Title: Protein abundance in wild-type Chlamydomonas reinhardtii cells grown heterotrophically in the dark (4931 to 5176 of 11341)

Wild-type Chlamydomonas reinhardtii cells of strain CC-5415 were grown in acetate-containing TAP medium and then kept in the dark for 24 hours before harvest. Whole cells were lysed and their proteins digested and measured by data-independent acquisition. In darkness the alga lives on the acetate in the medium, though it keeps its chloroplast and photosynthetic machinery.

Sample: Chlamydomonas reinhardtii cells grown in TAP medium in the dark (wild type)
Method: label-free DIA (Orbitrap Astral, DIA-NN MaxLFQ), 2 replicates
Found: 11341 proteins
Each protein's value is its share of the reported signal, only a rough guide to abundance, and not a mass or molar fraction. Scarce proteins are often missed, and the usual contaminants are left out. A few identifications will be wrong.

4931. CHLRE_01g049350v5 – Peptidase M50 domain-containing protein  9.9 ppm
4932. CHLRE_03g185300v5 – Uncharacterized protein  9.9 ppm
4933. CHLRE_02g084150v5 – Uncharacterized protein  9.8 ppm
4934. CHLRE_03g176050v5 – Uncharacterized protein  9.8 ppm
4935. CHLRE_16g673900v5 – DNA-directed RNA polymerase III subunit RPC3  9.8 ppm
4936. CHLRE_12g490250v5 – Uncharacterized protein  9.8 ppm
4937. CHLRE_07g323500v5 – Nucleotide exchange factor Fes1 domain-containing protein  9.8 ppm
4938. Cre02.g800220_4532.1.p  9.8 ppm
4939. CHLRE_01g044000v5 – Uncharacterized protein  9.8 ppm
4940. Cre10.g434650_4532.1.p  9.8 ppm
4941. CHLRE_16g683200v5 – Uncharacterized protein  9.8 ppm
4942. CHLRE_01g047450v5 – Ubiquitin thioesterase OTU  9.8 ppm
4943. CHLRE_10g418400v5 – Smr domain-containing protein  9.8 ppm
4944. CHLRE_01g008850v5 – Protein transport protein sec16  9.8 ppm
4945. CHLRE_05g243150v5 – Translocation and assembly module TamB C-terminal domain-containing protein  9.8 ppm
4946. CHLRE_06g278090v5 – CL1  9.8 ppm
4947. CHLRE_14g626400v5 – Cytochrome P450  9.8 ppm
4948. CHLRE_09g394473v5 – CBM20 domain-containing protein  9.8 ppm
4949. CHLRE_17g728650v5 – Uncharacterized protein  9.8 ppm
4950. CHLRE_13g587150v5 – Histone acetyltransferase  9.8 ppm
4951. CHLRE_10g465950v5 – U4/U6.U5 small nuclear ribonucleoprotein 27kDa protein domain-containing protein  9.8 ppm
4952. CHLRE_17g698365v5 – Uncharacterized protein  9.7 ppm
4953. CHLRE_09g398808v5 – GRIP domain-containing protein  9.7 ppm
4954. CHLRE_02g078650v5 – Peptidase M20 dimerisation domain-containing protein  9.7 ppm
4955. CHLRE_06g267750v5 – Serine protease  9.7 ppm
4956. CHLRE_12g505700v5 – Uncharacterized protein  9.7 ppm
4957. CHLRE_12g556400v5 – Transcription factor CBF/NF-Y/archaeal histone domain-containing protein  9.7 ppm
4958. CHLRE_01g036200v5 – Protein phosphatase  9.7 ppm
4959. CHLRE_02g080800v5 – Uncharacterized protein  9.7 ppm
4960. CHLRE_01g022250v5 – Large ribosomal subunit protein uL3m  9.7 ppm
4961. CHLRE_09g414650v5 – cyclin-dependent kinase  9.7 ppm
4962. CHLRE_03g164650v5 – SET domain-containing protein  9.7 ppm
4963. CHLRE_13g568750v5 – CUE domain-containing protein  9.7 ppm
4964. CHLRE_10g462300v5 – PX domain-containing protein  9.7 ppm
4965. CHLRE_08g363874v5 – Alpha-glucan water dikinase phosphohistidine-like domain-containing protein  9.7 ppm
4966. CHLRE_08g382650v5 – Protein CASP  9.7 ppm
4967. CHLRE_08g380151v5 – PHD-type domain-containing protein  9.7 ppm
4968. CHLRE_13g573450v5 – Uncharacterized protein  9.7 ppm
4969. CHLRE_06g250350v5 – Uncharacterized protein  9.7 ppm
4970. CHLRE_03g164800v5 – Protein kinase domain-containing protein  9.7 ppm
4971. CHLRE_07g323450v5 – Uncharacterized protein  9.7 ppm
4972. CHLRE_01g013250v5 – Uncharacterized protein  9.7 ppm
4973. CHLRE_13g563200v5 – Haloacid dehalogenase-like hydrolase  9.7 ppm
4974. CHLRE_07g338400v5 – Decapping nuclease  9.6 ppm
4975. CHLRE_06g288400v5 – Mitochondrial ribosomal protein S11  9.6 ppm
4976. CHLRE_12g530550v5 – DAGKc domain-containing protein  9.6 ppm
4977. CHLRE_03g178276v5 – Uncharacterized protein  9.6 ppm
4978. CHLRE_02g092950v5 – Uncharacterized protein  9.6 ppm
4979. CHLRE_07g336000v5 – Nudix hydrolase domain-containing protein  9.6 ppm
4980. CHLRE_01g052450v5 – Uncharacterized protein  9.6 ppm
4981. CHLRE_04g228900v5 – protein-serine/threonine phosphatase  9.6 ppm
4982. CHLRE_16g686200v5 – alpha,alpha-trehalose-phosphate synthase (UDP-forming)  9.6 ppm
4983. CHLRE_12g505350v5 – Calcium-transporting ATPase  9.6 ppm
4984. CHLRE_03g150650v5 – Ubiquitin-like domain-containing protein  9.6 ppm
4985. CHLRE_06g268150v5 – non-specific serine/threonine protein kinase  9.6 ppm
4986. CHLRE_09g393800v5 – Uncharacterized protein  9.6 ppm
4987. CHLRE_06g269350v5 – GCF C-terminal domain-containing protein  9.6 ppm
4988. CHLRE_14g609950v5 – Uncharacterized protein  9.6 ppm
4989. CHLRE_07g325718v5 – RRM domain-containing protein  9.6 ppm
4990. CHLRE_07g347400v5 – G-patch domain-containing protein  9.6 ppm
4991. CHLRE_13g580650v5 – Serine/threonine-protein phosphatase 2A activator  9.6 ppm
4992. CHLRE_19g750647v5 – Protein kinase domain-containing protein  9.6 ppm
4993. CHLRE_07g325723v5 – adenylate kinase  9.6 ppm
4994. Cre17.g802119_4532.1.p  9.6 ppm
4995. CHLRE_17g707400v5 – K Homology domain-containing protein  9.6 ppm
4996. CHLRE_02g100350v5 – Protein SirB1 N-terminal domain-containing protein  9.6 ppm
4997. CHLRE_11g469400v5 – Response regulatory domain-containing protein  9.6 ppm
4998. CHLRE_13g562250v5 – Uncharacterized protein  9.6 ppm
4999. CHLRE_17g741950v5 – Uncharacterized protein  9.6 ppm
5000. CHLRE_17g726250v5 – Uncharacterized protein  9.6 ppm
5001. CHLRE_01g015650v5 – tRNA-splicing endonuclease subunit Sen15 domain-containing protein  9.5 ppm
5002. CHLRE_02g110450v5 – Uncharacterized protein  9.5 ppm
5003. CHLRE_17g727350v5 – Large ribosomal subunit protein uL23c  9.5 ppm
5004. CHLRE_08g369650v5 – F-box domain-containing protein  9.5 ppm
5005. CHLRE_13g565600v5 – Peptidase M14 domain-containing protein  9.5 ppm
5006. CHLRE_16g669950v5 – UDP-N-acetylglucosamine transferase subunit ALG14  9.5 ppm
5007. CHLRE_12g497400v5 – Uncharacterized protein  9.5 ppm
5008. CHLRE_02g093950v5 – UMP kinase  9.5 ppm
5009. CHLRE_16g656650v5 – Uncharacterized protein  9.5 ppm
5010. CHLRE_10g444400v5 – TOG domain-containing protein  9.5 ppm
5011. CHLRE_02g088100v5 – Uncharacterized protein  9.5 ppm
5012. CHLRE_09g386746v5 – Uncharacterized protein  9.5 ppm
5013. CHLRE_07g347800v5 – Uncharacterized protein  9.5 ppm
5014. CHLRE_06g278111v5 – Cyclic nucleotide-binding domain-containing protein  9.5 ppm
5015. CHLRE_01g021450v5 – Cytochrome c-type biogenesis protein H TPR domain-containing protein  9.5 ppm
5016. CHLRE_15g639750v5 – RAP domain-containing protein  9.5 ppm
5017. CHLRE_06g279100v5 – Protein dpy-30 homolog  9.5 ppm
5018. CHLRE_12g514550v5 – Uncharacterized protein  9.5 ppm
5019. CHLRE_02g114200v5 – Protein kinase domain-containing protein  9.5 ppm
5020. CHLRE_06g286300v5 – Methyltransferase type 11 domain-containing protein  9.4 ppm
5021. CHLRE_14g615250v5 – Thioredoxin domain-containing protein  9.4 ppm
5022. CHLRE_16g683900v5 – glycerophosphodiester phosphodiesterase  9.4 ppm
5023. CHLRE_03g192000v5 – Uncharacterized protein  9.4 ppm
5024. CHLRE_01g025551v5 – Uncharacterized protein  9.4 ppm
5025. CHLRE_16g663100v5 – UDP-N-acetylglucosamine--dolichyl-phosphate N-acetylglucosaminephosphotransferase  9.4 ppm
5026. CHLRE_16g663850v5 – starch synthase  9.4 ppm
5027. CHLRE_03g183500v5 – Nucleolar protein 12  9.4 ppm
5028. CHLRE_11g478650v5 – Uncharacterized protein  9.4 ppm
5029. CHLRE_04g213500v5 – tRNA (guanine(46)-N(7))-methyltransferase  9.4 ppm
5030. CHLRE_02g116650v5 – PUB domain-containing protein  9.4 ppm
5031. CHLRE_03g204750v5 – tRNA-splicing endonuclease subunit Sen54 N-terminal domain-containing protein  9.4 ppm
5032. CHLRE_17g730200v5 – Peroxin-7  9.4 ppm
5033. CHLRE_07g315350v5 – Rab-GAP TBC domain-containing protein  9.4 ppm
5034. CHLRE_10g425750v5 – WD repeat domain phosphoinositide-interacting protein 3  9.4 ppm
5035. CHLRE_10g446450v5 – Response regulatory domain-containing protein  9.4 ppm
5036. CHLRE_03g153900v5 – FAD-binding domain-containing protein  9.4 ppm
5037. CHLRE_03g168200v5 – Cilia- and flagella-associated protein 69 ARM repeats domain-containing protein  9.4 ppm
5038. CHLRE_06g278224v5 – Uncharacterized protein  9.4 ppm
5039. CHLRE_09g394700v5 – SAP domain-containing protein  9.3 ppm
5040. CHLRE_14g616950v5 – Selenoprotein T  9.3 ppm
5041. CHLRE_12g521050v5 – Uncharacterized protein  9.3 ppm
5042. CHLRE_02g142166v5 – PAS domain-containing protein  9.3 ppm
5043. CHLRE_11g468700v5 – Coenzyme F420 hydrogenase  9.3 ppm
5044. CHLRE_17g709700v5 – Uncharacterized protein  9.3 ppm
5045. CHLRE_01g028350v5 – Uncharacterized protein  9.3 ppm
5046. CHLRE_06g278242v5 – Succinate dehydrogenase assembly factor 3  9.3 ppm
5047. CHLRE_12g525500v5 – Gamma-tubulin complex component  9.3 ppm
5048. CHLRE_04g229350v5 – [phosphatase 2A protein]-leucine-carboxy methyltransferase  9.3 ppm
5049. CHLRE_01g003550v5 – Rhodanese domain-containing protein  9.3 ppm
5050. CHLRE_13g580200v5 – Uncharacterized protein  9.3 ppm
5051. CHLRE_24g755347v5 – RNA helicase  9.3 ppm
5052. CHLRE_09g399550v5 – U-box domain-containing protein  9.3 ppm
5053. CHLRE_09g417350v5 – Macrocin O-methyltransferase  9.3 ppm
5054. CHLRE_16g652150v5 – 6-phosphofructo-2-kinase domain-containing protein  9.3 ppm
5055. CHLRE_12g499850v5 – non-specific serine/threonine protein kinase  9.3 ppm
5056. CHLRE_02g095111v5 – Uncharacterized protein  9.3 ppm
5057. CHLRE_03g151100v5 – MYND-type domain-containing protein  9.3 ppm
5058. CHLRE_03g177007v5 – JmjC domain-containing protein  9.3 ppm
5059. CHLRE_13g565260v5 – Protein kinase domain-containing protein  9.3 ppm
5060. CHLRE_16g666334v5 – galactinol--sucrose galactosyltransferase  9.3 ppm
5061. CHLRE_03g149950v5 – Uncharacterized protein  9.2 ppm
5062. CHLRE_01g000400v5 – Nucleotide-diphospho-sugar transferase domain-containing protein  9.2 ppm
5063. CHLRE_03g181450v5 – Tectonic-1-3 N-terminal domain-containing protein  9.2 ppm
5064. CHLRE_17g729050v5 – FMR1-interacting protein 1 conserved domain-containing protein  9.2 ppm
5065. CHLRE_02g145950v5 – Apple domain-containing protein  9.2 ppm
5066. CHLRE_12g552100v5 – Uncharacterized protein  9.2 ppm
5067. CHLRE_02g075900v5 – Uncharacterized protein  9.2 ppm
5068. DRC2 – Dynein regulatory complex subunit 2  9.2 ppm
5069. CHLRE_02g084950v5 – Guanylate kinase  9.2 ppm
5070. CHLRE_16g687550v5 – ABC transporter domain-containing protein  9.2 ppm
5071. CHLRE_17g731100v5 – Uncharacterized protein  9.2 ppm
5072. CHLRE_13g606350v5 – Methyl-accepting transducer domain-containing protein  9.2 ppm
5073. CHLRE_01g008550v5 – Protein kinase domain-containing protein  9.2 ppm
5074. CHLRE_06g281300v5 – Uncharacterized protein  9.2 ppm
5075. CHLRE_09g389245v5 – J domain-containing protein  9.2 ppm
5076. CHLRE_16g686650v5 – E3 UFM1-protein ligase 1 homolog  9.2 ppm
5077. CHLRE_06g278260v5 – protein-serine/threonine phosphatase  9.2 ppm
5078. CHLRE_10g441750v5 – Glutamine amidotransferase type-2 domain-containing protein  9.1 ppm
5079. CHLRE_12g521200v5 – Replication factor C subunit 1  9.1 ppm
5080. CHLRE_02g141450v5 – UBC core domain-containing protein  9.1 ppm
5081. CHLRE_13g592000v5 – Protein kinase domain-containing protein  9.1 ppm
5082. CHLRE_12g547700v5 – Tubulin--tyrosine ligase-like protein 5  9.1 ppm
5083. CHLRE_09g401997v5 – 6-phosphogluconate dehydrogenase  9.1 ppm
5084. CHLRE_02g145150v5 – CNNM transmembrane domain-containing protein  9.1 ppm
5085. CHLRE_17g708000v5 – PAS domain-containing protein  9.1 ppm
5086. CHLRE_09g401219v5 – Uncharacterized protein  9.1 ppm
5087. CHLRE_02g096400v5 – type II protein arginine methyltransferase  9.1 ppm
5088. CHLRE_07g322650v5 – Uncharacterized protein  9.1 ppm
5089. Cre17.g802041_4532.1.p  9.1 ppm
5090. CHLRE_10g466700v5 – Uncharacterized protein  9.1 ppm
5091. CHLRE_03g144324v5 – Uncharacterized protein  9.1 ppm
5092. CHLRE_02g109200v5 – Uncharacterized protein  9.1 ppm
5093. CHLRE_09g394843v5 – C3HC-type domain-containing protein  9.1 ppm
5094. CHLRE_36g759597v5 – RING-type domain-containing protein  9.1 ppm
5095. CHLRE_11g480851v5 – Nucleotide-diphospho-sugar transferase domain-containing protein  9.1 ppm
5096. CHLRE_02g074950v5 – PhoD-like phosphatase domain-containing protein  9.1 ppm
5097. Cre03.g192050_4532.1.p  9.1 ppm
5098. CHLRE_07g337800v5 – Mitochondrial ribosomal protein S17  9.1 ppm
5099. CHLRE_12g516400v5 – YTH domain-containing protein  9.1 ppm
5100. CHLRE_01g049400v5 – HIT-type domain-containing protein  9.1 ppm
5101. CHLRE_17g707050v5 – RRM domain-containing protein  9.1 ppm
5102. CHLRE_03g162750v5 – RRM domain-containing protein  9.1 ppm
5103. CHLREDRAFT_32523 – Acyl-lipid (7-3)-desaturase, chloroplastic  9.1 ppm
5104. CHLRE_03g168550v5 – Amino acid transporter transmembrane domain-containing protein  9 ppm
5105. Cre11.g467659_4532.1.p  9 ppm
5106. CHLRE_17g698800v5 – RING-type E3 ubiquitin transferase (cysteine targeting)  9 ppm
5107. CHLRE_16g691888v5 – 6-phosphofructo-2-kinase domain-containing protein  9 ppm
5108. CHLRE_07g329150v5 – RNA helicase  9 ppm
5109. CHLRE_17g734961v5 – NFACT RNA-binding domain-containing protein  9 ppm
5110. CHLRE_03g200550v5 – Iron hydrogenase small subunit domain-containing protein  9 ppm
5111. CHLRE_12g556150v5 – CAAX prenyl protease 2/Lysostaphin resistance protein A-like domain-containing protein  9 ppm
5112. CHLRE_12g527400v5 – Metalloenzyme domain-containing protein  9 ppm
5113. CHLRE_03g152950v5 – Pseudouridine synthase I TruA alpha/beta domain-containing protein  9 ppm
5114. CHLRE_06g299800v5 – AMP-dependent synthetase/ligase domain-containing protein  9 ppm
5115. CHLRE_09g390801v5 – Radical SAM core domain-containing protein  9 ppm
5116. CHLRE_17g720400v5 – P-type ATPase A domain-containing protein  9 ppm
5117. CHLRE_09g390208v5 – RCK N-terminal domain-containing protein  9 ppm
5118. CHLRE_03g160050v5 – CCDC113/CCDC96 coiled-coil domain-containing protein  9 ppm
5119. CHLRE_16g679781v5 – SET domain-containing protein  9 ppm
5120. CHLRE_03g162950v5 – CCDC81 HU domain-containing protein  9 ppm
5121. CHLRE_02g087551v5 – Vacuolar protein sorting-associated protein 54  9 ppm
5122. CHLRE_02g083050v5 – Uncharacterized protein  9 ppm
5123. CHLRE_06g261350v5 – DUF952 domain-containing protein  9 ppm
5124. CHLRE_02g096000v5 – ABC transporter domain-containing protein  9 ppm
5125. CHLRE_02g110200v5 – Uncharacterized protein  8.9 ppm
5126. CHLRE_16g655050v5 – Uncharacterized protein  8.9 ppm
5127. CHLRE_02g076600v5 – peptidyl-tRNA hydrolase  8.9 ppm
5128. CHLRE_17g697624v5 – Uncharacterized protein  8.9 ppm
5129. CHLRE_12g560350v5 – non-specific serine/threonine protein kinase  8.9 ppm
5130. CHLRE_09g396850v5 – Secondary thiamine-phosphate synthase enzyme  8.9 ppm
5131. CHLRE_12g501000v5 – Sugar phosphate transporter domain-containing protein  8.9 ppm
5132. CHLRE_02g108300v5 – Uncharacterized protein  8.9 ppm
5133. CHLRE_06g305750v5 – C2 domain-containing protein  8.9 ppm
5134. CHLRE_12g511650v5 – J domain-containing protein  8.9 ppm
5135. CHLRE_12g538350v5 – ferroxidase  8.9 ppm
5136. CHLRE_01g041100v5 – SET domain-containing protein  8.9 ppm
5137. CHLRE_03g201327v5 – NADP-dependent oxidoreductase domain-containing protein  8.9 ppm
5138. CHLRE_14g629300v5 – ubiquitinyl hydrolase 1  8.9 ppm
5139. CHLRE_17g729250v5 – MIF4G domain-containing protein  8.9 ppm
5140. CHLRE_04g222600v5 – Pherophorin domain-containing protein  8.9 ppm
5141. CHLRE_11g482200v5 – Cilia- and flagella-associated protein 299  8.9 ppm
5142. CHLRE_12g535450v5 – Uncharacterized protein  8.9 ppm
5143. CHLRE_13g590950v5 – Uncharacterized protein  8.9 ppm
5144. CHLRE_13g587800v5 – Uncharacterized protein  8.9 ppm
5145. CHLRE_12g521300v5 – Uncharacterized protein  8.9 ppm
5146. CHLRE_16g653601v5 – Uncharacterized protein  8.8 ppm
5147. CHLRE_16g675300v5 – Major facilitator superfamily (MFS) profile domain-containing protein  8.8 ppm
5148. CHLRE_10g440100v5 – Transcription factor TFIIIC triple barrel domain-containing protein  8.8 ppm
5149. CHLRE_10g446700v5 – S-acyltransferase  8.8 ppm
5150. CHLRE_17g747347v5 – G domain-containing protein  8.8 ppm
5151. CHLRE_12g517250v5 – Uncharacterized protein  8.8 ppm
5152. CHLRE_06g292900v5 – Glycosyltransferase-like protein LARGE2  8.8 ppm
5153. CHLRE_02g099650v5 – Uncharacterized protein  8.8 ppm
5154. CHLRE_07g312850v5 – Uncharacterized protein  8.8 ppm
5155. CHLRE_03g165300v5 – Tyrosine specific protein phosphatases domain-containing protein  8.8 ppm
5156. CHLRE_04g223600v5 – Uncharacterized protein  8.8 ppm
5157. CHLRE_01g051300v5 – Peptidase M43 pregnancy-associated plasma-A domain-containing protein  8.8 ppm
5158. CHLRE_13g588600v5 – Kinesin motor domain-containing protein  8.8 ppm
5159. CHLRE_02g115350v5 – ACT domain-containing protein  8.8 ppm
5160. CHLRE_09g400478v5 – 1-phosphatidylinositol-4-phosphate 5-kinase  8.8 ppm
5161. CHLRE_03g171500v5 – Uncharacterized protein  8.8 ppm
5162. CHLRE_03g186450v5 – SET domain-containing protein  8.8 ppm
5163. CHLRE_17g699800v5 – Pherophorin domain-containing protein  8.8 ppm
5164. CHLRE_10g449700v5 – UspA domain-containing protein  8.8 ppm
5165. CHLRE_01g040500v5 – RING-type domain-containing protein  8.8 ppm
5166. CHLRE_03g191200v5 – Small RNA 2'-O-methyltransferase  8.8 ppm
5167. CHLRE_12g534500v5 – Uncharacterized protein  8.8 ppm
5168. CHLRE_09g403200v5 – Cytochrome b5 domain-containing protein 1  8.8 ppm
5169. CHLRE_06g278254v5 – non-specific serine/threonine protein kinase  8.8 ppm
5170. CHLRE_12g559350v5 – Oxidoreductase  8.7 ppm
5171. CHLRE_12g556911v5 – Mre11 DNA-binding domain-containing protein  8.7 ppm
5172. CHLRE_09g392616v5 – Protein BIG1  8.7 ppm
5173. CHLRE_03g166800v5 – PLAT domain-containing protein  8.7 ppm
5174. CHLRE_06g286600v5 – Probable ubiquitin carboxyl-terminal hydrolase MINDY-4  8.7 ppm
5175. CHLRE_14g614550v5 – Tbc2 translation factor, chloroplastic  8.7 ppm
5176. CHLRE_02g113550v5 – Uncharacterized protein  8.7 ppm